## Bacillus subtilis galK (Galactokinase) [P39574]

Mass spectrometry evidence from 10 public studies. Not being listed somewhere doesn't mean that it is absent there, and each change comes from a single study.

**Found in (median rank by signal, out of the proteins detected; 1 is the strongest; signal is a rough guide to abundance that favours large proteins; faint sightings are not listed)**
  spores  #540 of 1500 (2 studies, 430 to 660)
  pellicle biofilm  #720 of 2500 (1 study)
  cultured cells  #900 of 1700 (6 studies, 450 to 1100)

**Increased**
  Bacillus subtilis PY79 wild-type cells | 3% ethanol (60 min) vs untreated | 4.6-fold (n=3)
  Bacillus subtilis PY79 cells with clean deletion of rsbRA-rsbS and all other stressosome components | 3% ethanol (60 min) vs untreated, in stressosome deletion strain | 2.6-fold (n=3)
  Bacillus subtilis PY79 cells with stop codons in rsbRA and rsbS and deletion of other stressosome components | 3% ethanol (60 min) vs untreated, in rsbRA/rsbS stop-codon strain | 3.4-fold (n=3)
  Bacillus subtilis 168 cells grown in LB | transition phase vs late exponential phase, wild type | 1.8-fold (n=4)
  Bacillus subtilis 168 cells grown in LB | transition phase vs late exponential phase, ymcA deletion | 2-fold (n=4)

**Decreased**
  Bacillus subtilis 168 cells grown in LB | ymcA deletion vs (p)ppGpp0 parent, late exponential phase | 2.1-fold (n=4)